Coagulation factor X (F10), Gallus gallus [P25155]

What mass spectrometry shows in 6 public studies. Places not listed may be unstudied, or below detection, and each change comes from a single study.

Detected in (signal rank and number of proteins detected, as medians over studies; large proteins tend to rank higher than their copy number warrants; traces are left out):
• egg yolk [no. 49 of 110 (1 study)]
• blood plasma [no. 160 of 660 (1 study)]
• liver [no. 2600 of 5300 (1 study)]

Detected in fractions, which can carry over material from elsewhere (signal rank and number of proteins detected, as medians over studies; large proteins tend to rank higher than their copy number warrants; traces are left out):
• egg yolk, extracellular vesicles [no. 40 of 290 (2 studies, 21 to 60)]

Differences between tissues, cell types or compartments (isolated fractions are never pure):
• migrasomes (collagen) vs cell body [Gallus gallus embryo cells]: 2.4× higher (n=3)
• migrasomes (trypsin) vs cell body [Gallus gallus embryo cells]: 2.2× higher (n=2)